Bos taurus NCLN Nicalin

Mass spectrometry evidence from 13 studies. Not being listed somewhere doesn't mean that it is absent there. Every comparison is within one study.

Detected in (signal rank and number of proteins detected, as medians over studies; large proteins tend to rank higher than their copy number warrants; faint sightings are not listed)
• embryo | rank 220 of 1700 (1 study)
• 4-6 cell embryo | rank 310 of 1600 (1 study)
• 8-12 cell embryo | rank 390 of 1600 (1 study)
• oocytes | rank 430 of 840 (1 study)
• myoblasts | rank 1200 of 4800 (1 study)
• granulosa cells | rank 1200 of 4100 (1 study)
• kidney | rank 1400 of 5200 (1 study)
• MDBK cells (Bos taurus with Caprine alphaherpesvirus 1) | rank 1100 of 3100 (1 study)
• MDBK cells | rank 1100 of 3100 (1 study)
• blastocyst | rank 980 of 2200 (2 studies, 620 to 1300)
• cumulus cells | rank 1100 of 2100 (1 study)
• arcuate nucleus | rank 1700 of 4300 (1 study)
• testis | rank 1900 of 4400 (1 study)
• anterior pituitary | rank 2000 of 3800 (1 study)
• rumen epithelium | rank 1900 of 3000 (1 study)